**CASP10 (Caspase 10), Sus scrofa**

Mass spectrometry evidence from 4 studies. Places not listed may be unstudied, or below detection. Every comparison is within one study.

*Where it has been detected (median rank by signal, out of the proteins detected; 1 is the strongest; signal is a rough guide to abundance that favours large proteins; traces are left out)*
duodenum | no. 1100 of 3500 (1 study)
stomach pylorus | no. 1500 of 3000 (1 study)
cecum | no. 1800 of 3500 (1 study)
distal colon | no. 1700 of 3200 (1 study)
jejunum | no. 1900 of 3500 (1 study)
ileum | no. 1900 of 3300 (1 study)
proximal colon | no. 2000 of 3500 (1 study)
liver | no. 3000 of 5600 (1 study)
lung | no. 3800 of 6100 (1 study)
pancreatic ductal organoids | no. 4500 of 8300 (1 study)